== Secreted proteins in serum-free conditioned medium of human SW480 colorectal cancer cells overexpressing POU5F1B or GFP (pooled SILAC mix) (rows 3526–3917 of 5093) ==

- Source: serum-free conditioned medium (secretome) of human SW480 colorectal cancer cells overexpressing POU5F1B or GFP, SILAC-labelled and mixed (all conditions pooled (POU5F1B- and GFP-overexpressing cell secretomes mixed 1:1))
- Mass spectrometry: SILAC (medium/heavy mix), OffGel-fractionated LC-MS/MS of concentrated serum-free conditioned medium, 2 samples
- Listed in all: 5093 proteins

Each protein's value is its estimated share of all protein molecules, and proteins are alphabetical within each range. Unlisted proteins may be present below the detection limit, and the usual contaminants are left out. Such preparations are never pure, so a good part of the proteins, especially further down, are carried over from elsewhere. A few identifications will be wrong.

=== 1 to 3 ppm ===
gene	protein
ANGPTL3	Angiopoietin-related protein 3
ATP6V1C1	V-type proton ATPase subunit C 1
ATXN2	Ataxin-2
C1orf122	Uncharacterized protein C1orf122
CALB2	Calretinin
CC2D1A	Coiled-coil and C2 domain-containing protein 1A
CCZ1B/CCZ1	Vacuolar fusion protein CCZ1 homolog B
CDKN2AIP	CDKN2A-interacting protein
CELSR2	Cadherin EGF LAG seven-pass G-type receptor 2
CEP43	Centrosomal protein 43
CHAMP1	Chromosome alignment-maintaining phosphoprotein 1
CHCHD2/CHCHD2P9	Coiled-coil-helix-coiled-coil-helix domain-containing protein 2
COMMD3	COMM domain-containing protein 3
COMMD8	COMM domain-containing protein 8
CRTAC1	Cartilage acidic protein 1
CSF2RA	Granulocyte-macrophage colony-stimulating factor receptor subunit alpha
CSNK1G1	Casein kinase I isoform gamma-1
DDX10	Probable ATP-dependent RNA helicase DDX10
DDX23	Probable ATP-dependent RNA helicase DDX23
DIAPH2	Protein diaphanous homolog 2
DYRK1A	Dual specificity tyrosine-phosphorylation-regulated kinase 1A
EML3	Echinoderm microtubule-associated protein-like 3
FLT3LG	Fms-related tyrosine kinase 3 ligand
FNBP1	Formin-binding protein 1
FYTTD1	UAP56-interacting factor
GCFC2	Intron Large complex component GCFC2
HADHA	Trifunctional enzyme subunit alpha, mitochondrial
HK2	Hexokinase-2
HMG20A	High mobility group protein 20A
JADE2	E3 ubiquitin-protein ligase Jade-2
JRK	Jerky protein homolog
KIAA1671	Uncharacterized protein KIAA1671
LCAT	Phosphatidylcholine-sterol acyltransferase
MAP7	Ensconsin
MAPRE3	Microtubule-associated protein RP/EB family member 3
MARK3	MAP/microtubule affinity-regulating kinase 3
MCCC2	Methylcrotonoyl-CoA carboxylase beta chain, mitochondrial
MCRIP1	Mapk-regulated corepressor-interacting protein 1
METTL5	rRNA N(6)-adenosine-methyltransferase METTL5
MMP15	Matrix metalloproteinase-15
MNAT1	CDK-activating kinase assembly factor MAT1
MPHOSPH8	M-phase phosphoprotein 8
MTRR	Methionine synthase reductase
MYRF	Myelin regulatory factor
NDUFAF2	NADH dehydrogenase [ubiquinone] 1 alpha subcomplex assembly factor 2
NEMF	Ribosome quality control complex subunit NEMF
PDHB	Pyruvate dehydrogenase E1 component subunit beta, mitochondrial
PHF10	PHD finger protein 10
PIP4K2C	Phosphatidylinositol 5-phosphate 4-kinase type-2 gamma
POLR2A	DNA-directed RNA polymerase II subunit RPB1
POLR2B	DNA-directed RNA polymerase II subunit RPB2
PRMT9	Protein arginine N-methyltransferase 9
PTP4A1	Protein tyrosine phosphatase type IVA 1
PTPN18	Tyrosine-protein phosphatase non-receptor type 18
PTPRM	Receptor-type tyrosine-protein phosphatase mu
RCOR1	REST corepressor 1
RRAGC	Ras-related GTP-binding protein C
SBSPON	Somatomedin-B and thrombospondin type-1 domain-containing protein
SCFD1	Sec1 family domain-containing protein 1
SCPEP1	Retinoid-inducible serine carboxypeptidase
SELENOK	Selenoprotein K
SLAIN1	SLAIN motif family member 1
SLIRP	SRA stem-loop-interacting RNA-binding protein, mitochondrial
SRPRA	Signal recognition particle receptor subunit alpha
THTPA	Thiamine-triphosphatase
TIMM50	Mitochondrial import inner membrane translocase subunit TIM50
TMEM87A	Transmembrane protein 87A
TP53BP2	Apoptosis-stimulating of p53 protein 2
TPRN	Taperin
TSPYL2	Testis-specific Y-encoded-like protein 2
UQCC6	Ubiquinol-cytochrome c reductase complex assembly factor 6
UROC1	Urocanate hydratase
USP8	Ubiquitin carboxyl-terminal hydrolase 8
VMP1	Vacuole membrane protein 1
VSIR	V-type immunoglobulin domain-containing suppressor of T-cell activation
WDR33	pre-mRNA 3' end processing protein WDR33
WFS1	Wolframin

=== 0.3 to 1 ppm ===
gene	protein
ACOT9	Acyl-coenzyme A thioesterase 9, mitochondrial
ADAMTS15	A disintegrin and metalloproteinase with thrombospondin motifs 15
ADAR	Double-stranded RNA-specific adenosine deaminase
ADPRH	ADP-ribosylhydrolase ARH1
AGK	Acylglycerol kinase, mitochondrial
AK4	Adenylate kinase 4, mitochondrial
ALAS1	5-aminolevulinate synthase, non-specific, mitochondrial
ALDH1B1	Aldehyde dehydrogenase X, mitochondrial
ANGPT1	Angiopoietin-1
ANKMY2	Ankyrin repeat and MYND domain-containing protein 2
ANKRD26	Ankyrin repeat domain-containing protein 26
ANO1	Anoctamin-1
AP3B1	AP-3 complex subunit beta-1
APOBEC3B	DNA dC->dU-editing enzyme APOBEC-3B
AQR	RNA helicase aquarius
ARFIP2	Arfaptin-2
ARHGEF1	Rho guanine nucleotide exchange factor 1
ARHGEF5	Rho guanine nucleotide exchange factor 5
ARMCX3	Armadillo repeat-containing X-linked protein 3
ARSK	Arylsulfatase K
ATF7IP	Activating transcription factor 7-interacting protein 1
ATL3	Atlastin-3
B4GALT3	Beta-1,4-galactosyltransferase 3
BDNF	Neurotrophic factor BDNF precursor form
BSDC1	BSD domain-containing protein 1
CAPN5	Calpain-5
CAPNS2	Calpain small subunit 2
CASP2	Caspase-2
CBL	E3 ubiquitin-protein ligase CBL
CCAR1	Cell division cycle and apoptosis regulator protein 1
CCDC80	Coiled-coil domain-containing protein 80
CCDC93	Coiled-coil domain-containing protein 93
CCNT1	Cyclin-T1
CD2BP2	CD2 antigen cytoplasmic tail-binding protein 2
CDK11B	Cyclin-dependent kinase 11B
CDKAL1	Threonylcarbamoyladenosine tRNA methylthiotransferase
CDKN1B	Cyclin-dependent kinase inhibitor 1B
CENPE	Centromere-associated protein E
CEP170	Centrosomal protein of 170 kDa
CFAP36	Cilia- and flagella-associated protein 36
CGB1	Choriogonadotropin subunit beta variant 1
CHAF1B	Chromatin assembly factor 1 subunit B
CHRD	Chordin
CIAO2B	Cytosolic iron-sulfur assembly component 2B
CIT	Citron Rho-interacting kinase
CKAP2	Cytoskeleton-associated protein 2
CLASP1	CLIP-associating protein 1
CNTFR	Ciliary neurotrophic factor receptor subunit alpha
COL12A1	Collagen alpha-1(XII) chain
COL6A3	Collagen alpha-3(VI) chain
COLEC12	Collectin-12
COMMD2	COMM domain-containing protein 2
COMMD4	COMM domain-containing protein 4
COMMD6	COMM domain-containing protein 6
COMP	Cartilage oligomeric matrix protein
COX5B	Cytochrome c oxidase subunit 5B, mitochondrial
CPE	Carboxypeptidase E
CPNE2	Copine-2
CRAT	Carnitine O-acetyltransferase
CTBP2	C-terminal-binding protein 2
CTDP1	RNA polymerase II subunit A C-terminal domain phosphatase
CUL4A	Cullin-4A
DCP1A	mRNA-decapping enzyme 1A
DCUN1D5	DCN1-like protein 5
DCXR	L-xylulose reductase
DDX41	Probable ATP-dependent RNA helicase DDX41
DDX52	Probable ATP-dependent RNA helicase DDX52
DHCR7	7-dehydrocholesterol reductase
DKK4	Dickkopf-related protein 4
DNAJC1	DnaJ homolog subfamily C member 1
DPP4	Dipeptidyl peptidase 4
DPYSL5	Dihydropyrimidinase-related protein 5
DUS4L	tRNA-dihydrouridine(20a/20b) synthase [NAD(P)+]-like
EFL1	Elongation factor-like GTPase 1
EIF2AK2	Interferon-induced, double-stranded RNA-activated protein kinase
EIF2B4	Translation initiation factor eIF2B subunit delta
ENY2	Transcription and mRNA export factor ENY2
EOGT	EGF domain-specific O-linked N-acetylglucosamine transferase
EPB41L5	Band 4.1-like protein 5
EPHX2	Bifunctional epoxide hydrolase 2
EPS15	Epidermal growth factor receptor substrate 15
ERCC4	DNA repair endonuclease XPF
EVPL	Envoplakin
EXOSC1	Exosome complex component CSL4
F13A1	Coagulation factor XIII A chain
FADD	FAS-associated death domain protein
FAM162A	Protein FAM162A
FAM3B	Protein FAM3B
FAM98B	Protein FAM98B
FARP1	FERM, ARHGEF and pleckstrin domain-containing protein 1
FASTKD3	FAST kinase domain-containing protein 3, mitochondrial
FCHO2	F-BAR domain only protein 2
FDX2	Ferredoxin-2, mitochondrial
FGF3	Fibroblast growth factor 3
FIBP	Acidic fibroblast growth factor intracellular-binding protein
FIS1	Mitochondrial fission 1 protein
FLT1	Vascular endothelial growth factor receptor 1
FLVCR1	Choline/ethanolamine transporter FLVCR1
FOXK1	Forkhead box protein K1
FSD1L	FSD1-like protein
GALK1	Galactokinase
GAPVD1	GTPase-activating protein and VPS9 domain-containing protein 1
GAR1	H/ACA ribonucleoprotein complex subunit 1
GATAD2A	Transcriptional repressor p66-alpha
GGCX	Vitamin K-dependent gamma-carboxylase
GIGYF2	GRB10-interacting GYF protein 2
GNAI1	Guanine nucleotide-binding protein G(i) subunit alpha-1
GNL1	Guanine nucleotide-binding protein-like 1
GOSR1	Golgi SNAP receptor complex member 1
GPATCH11	G patch domain-containing protein 11
GPX8	Probable glutathione peroxidase 8
GSK3B	Glycogen synthase kinase-3 beta
GTPBP4	GTP-binding protein 4
GXYLT1	Glucoside xylosyltransferase 1
H2AZ2/H2AZ1	Histone H2A.V
HABP4	Intracellular hyaluronan-binding protein 4
HSCB	Iron-sulfur cluster co-chaperone protein HscB
HSD17B8	(3R)-3-hydroxyacyl-CoA dehydrogenase
IK	Protein Red
IL27RA	Interleukin-27 receptor subunit alpha
IMPACT	Protein IMPACT
INTS12	Integrator complex subunit 12
INTS14	Integrator complex subunit 14
IPO4	Importin-4
IPO8	Importin-8
ITGA5	Integrin alpha-5
ITSN1	Intersectin-1
IWS1	Protein IWS1 homolog
KBTBD4	Kelch repeat and BTB domain-containing protein 4
KCTD6	BTB/POZ domain-containing protein KCTD6
KIF21A	Kinesin-like protein KIF21A
L3HYPDH	Trans-3-hydroxy-L-proline dehydratase
LIPA	Lysosomal acid lipase/cholesteryl ester hydrolase
LMAN2L	VIP36-like protein
LRR1	Leucine-rich repeat protein 1
LTBR	Tumor necrosis factor receptor superfamily member 3
LYPLA2	Acyl-protein thioesterase 2
MAGEF1	Melanoma-associated antigen F1
MAN2A2	Alpha-mannosidase 2x
MAP3K21	Mitogen-activated protein kinase kinase kinase 21
MAPRE2	Microtubule-associated protein RP/EB family member 2
MB21D2	Nucleotidyltransferase MB21D2
MEGF10	Multiple epidermal growth factor-like domains protein 10
MEGF6	Multiple epidermal growth factor-like domains protein 6
MERTK	Tyrosine-protein kinase Mer
METTL26	Methyltransferase-like 26
MGST3	Glutathione S-transferase 3, mitochondrial
MID1	E3 ubiquitin-protein ligase Midline-1
MIER1	Mesoderm induction early response protein 1
MINK1	Misshapen-like kinase 1
MKRN1	E3 ubiquitin-protein ligase makorin-1
MLLT1	Protein ENL
MORC4	MORC family CW-type zinc finger protein 4
MOV10	Helicase MOV-10
MPND	MPN domain containing
MPRIP	Myosin phosphatase Rho-interacting protein
MRRF	Ribosome-recycling factor, mitochondrial
MST1R	Macrophage-stimulating protein receptor
MSX1	Homeobox protein MSX-1
MTA1	Metastasis-associated protein MTA1
MTUS1	Microtubule-associated tumor suppressor 1
MVK	Mevalonate kinase
MYADM	Myeloid-associated differentiation marker
MYBBP1A	Myb-binding protein 1A
MYO5B	Unconventional myosin-Vb
NADK	NAD kinase
NAT10	RNA cytidine acetyltransferase
NCAPG2	Condensin-2 complex subunit G2
NCS1	Neuronal calcium sensor 1
NDUFA7	NADH dehydrogenase [ubiquinone] 1 alpha subcomplex subunit 7
NELFA	Negative elongation factor A
NELFE	Negative elongation factor E
NGLY1	Peptide-N(4)-(N-acetyl-beta-glucosaminyl)asparagine amidase
NPM2	Nucleoplasmin-2
NPTX1	Neuronal pentraxin-1
NRBF2	Nuclear receptor-binding factor 2
NRG2	Pro-neuregulin-2, membrane-bound isoform
NTAN1	Protein N-terminal asparagine amidohydrolase
NUCKS1	Nuclear ubiquitous casein and cyclin-dependent kinase substrate 1
NUP107	Nuclear pore complex protein Nup107
NUP62	Nuclear pore glycoprotein p62
NUP93	Nuclear pore complex protein Nup93
P4HA1	Prolyl 4-hydroxylase subunit alpha-1
PAN3	PAN2-PAN3 deadenylation complex subunit PAN3
PAPPA	Pappalysin-1
PARS2	Probable proline--tRNA ligase, mitochondrial
PATL1	Protein PAT1 homolog 1
PAXX	Protein PAXX
PBK	Lymphokine-activated killer T-cell-originated protein kinase
PCDHGC3	Protocadherin gamma-C3
PCNT	Pericentrin
PDE4D	3',5'-cyclic-AMP phosphodiesterase 4D
PDE8A	High affinity cAMP-specific and IBMX-insensitive 3',5'-cyclic phosphodiesterase 8A
PDPR	Pyruvate dehydrogenase phosphatase regulatory subunit, mitochondrial
PDXDC1	Pyridoxal-dependent decarboxylase domain-containing protein 1
PELO	Protein pelota homolog
PFKFB2	6-phosphofructo-2-kinase/fructose-2,6-bisphosphatase 2
PGRMC2	Membrane-associated progesterone receptor component 2
PHAX	Phosphorylated adapter RNA export protein
PHLDB1	Pleckstrin homology-like domain family B member 1
PHYHIPL	Phytanoyl-CoA hydroxylase-interacting protein-like
PIP4P1	Type 1 phosphatidylinositol 4,5-bisphosphate 4-phosphatase
PLXND1	Plexin-D1
PMPCA	Mitochondrial-processing peptidase subunit alpha
POLA1	DNA polymerase alpha catalytic subunit
POLD2	DNA polymerase delta subunit 2
POLD3	DNA polymerase delta subunit 3
POLQ	DNA polymerase theta
POLR1F	DNA-directed RNA polymerase I subunit RPA43
POLR2E	DNA-directed RNA polymerases I, II, and III subunit RPABC1
PPFIA1	Liprin-alpha-1
PPP2R1B	Serine/threonine-protein phosphatase 2A 65 kDa regulatory subunit A beta isoform
PRAG1	Inactive tyrosine-protein kinase PRAG1
PRP4K	Serine/threonine-protein kinase PRP4 homolog
PRPF38B	Pre-mRNA-splicing factor 38B
PRPF39	Pre-mRNA-processing factor 39
PRSS22	Brain-specific serine protease 4
PTPN23	Tyrosine-protein phosphatase non-receptor type 23
PTPRA	Receptor-type tyrosine-protein phosphatase alpha
PVALB	Parvalbumin alpha
RAB18	Ras-related protein Rab-18
RAB22A	Ras-related protein Rab-22A
RAB9A	Ras-related protein Rab-9A
RANBP2	E3 SUMO-protein ligase RanBP2
RECQL5	ATP-dependent DNA helicase Q5
RELA	Transcription factor p65
RELN	Reelin
REPS1	RalBP1-associated Eps domain-containing protein 1
REXO4	RNA exonuclease 4
RHOF	Rho-related GTP-binding protein RhoF
RILP	Rab-interacting lysosomal protein
RIOX1	Ribosomal oxygenase 1
RNF114	E3 ubiquitin-protein ligase RNF114
RNF25	E3 ubiquitin-protein ligase RNF25
ROBO2	Roundabout homolog 2
ROR2	Tyrosine-protein kinase transmembrane receptor ROR2
RRAGA/RRAGB	Ras-related GTP-binding protein A
RSBN1L	Lysine-specific demethylase RSBN1L
RTKN	Rhotekin
SAR1A	Small COPII coat GTPase SAR1A
SART3	Spliceosome associated factor 3, U4/U6 recycling protein
SCAF8	SR-related and CTD-associated factor 8
SCO1	Protein SCO1 homolog, mitochondrial
SERINC3	Serine incorporator 3
SGSM3	Small G protein signaling modulator 3
SH3GLB2	Endophilin-B2
SHC1	SHC-transforming protein 1
SKIC2	Superkiller complex protein 2
SLC1A3	Excitatory amino acid transporter 1
SLC25A3	Solute carrier family 25 member 3
SLC25A4	ADP/ATP translocase 1
SLC43A1	Large neutral amino acids transporter small subunit 3
SLC4A2	Anion exchange protein 2
SLC66A3	Solute carrier family 66 member 3
SMARCB1	SWI/SNF-related matrix-associated actin-dependent regulator of chromatin subfamily B member 1
SNX15	Sorting nexin-15
SORBS2	Sorbin and SH3 domain-containing protein 2
SP3	Transcription factor Sp3
SPARCL1	SPARC-like protein 1
SPATS2	Spermatogenesis-associated serine-rich protein 2
SPTY2D1	Protein SPT2 homolog
SSR1	Translocon-associated protein subunit alpha
ST8SIA2	Alpha-2,8-sialyltransferase 8B
STAT3	Signal transducer and activator of transcription 3
STIL	SCL-interrupting locus protein
STK38	Serine/threonine-protein kinase 38
STOML2	Stomatin-like protein 2, mitochondrial
STX2	Syntaxin-2
STXBP5	Syntaxin-binding protein 5
SULT1A1/SULT1A2	Sulfotransferase 1A1
SURF6	Surfeit locus protein 6
SUZ12	Polycomb protein SUZ12
SYMPK	Symplekin
SYTL4	Synaptotagmin-like protein 4
TAF10	Transcription initiation factor TFIID subunit 10
TARBP2	RISC-loading complex subunit TARBP2
TBC1D31	TBC1 domain family member 31
TDP2	Tyrosyl-DNA phosphodiesterase 2
TERF2	Telomeric repeat-binding factor 2
TGFBR3	Transforming growth factor beta receptor type 3
THBS3	Thrombospondin-3
THOC6	THO complex subunit 6
TMA16	Translation machinery-associated protein 16
TNFRSF10D	Tumor necrosis factor receptor superfamily member 10D
TNPO2	Transportin-2
TRAF2	TNF receptor-associated factor 2
TRAM1	Translocating chain-associated membrane protein 1
TRMT1	tRNA (guanine(26)-N(2))-dimethyltransferase
TSPAN17	Tetraspanin-17
TTC9	Tetratricopeptide repeat protein 9A
TTN	Titin
TUT4	Terminal uridylyltransferase 4
UBAC1	Ubiquitin-associated domain-containing protein 1
VPS16	Vacuolar protein sorting-associated protein 16 homolog
WASH3P/WASH2P/WASH6P/…	Putative WAS protein family homolog 3
WDR45	WD repeat domain phosphoinositide-interacting protein 4
WRNIP1	ATPase WRNIP1
WWP2	NEDD4-like E3 ubiquitin-protein ligase WWP2
XIAP	E3 ubiquitin-protein ligase XIAP
XRN1	5'-3' exoribonuclease 1
YOD1	Ubiquitin thioesterase OTU1
YTHDC1	YTH domain-containing protein 1
ZC3H14	Zinc finger CCCH domain-containing protein 14
ZC3H18	Zinc finger CCCH domain-containing protein 18
ZFAND3	AN1-type zinc finger protein 3
ZFP62	Zinc finger protein 62 homolog
ZNF143	Zinc finger protein 143
ZNF148	Zinc finger protein 148
ZNF512	Zinc finger protein 512
ZNF567	Zinc finger protein 567
ZNF579	Zinc finger protein 579
ZNF638	Zinc finger protein 638
ZW10	Centromere/kinetochore protein zw10 homolog
ZYG11B	Protein zyg-11 homolog B
ZZEF1	Zinc finger ZZ-type and EF-hand domain-containing protein 1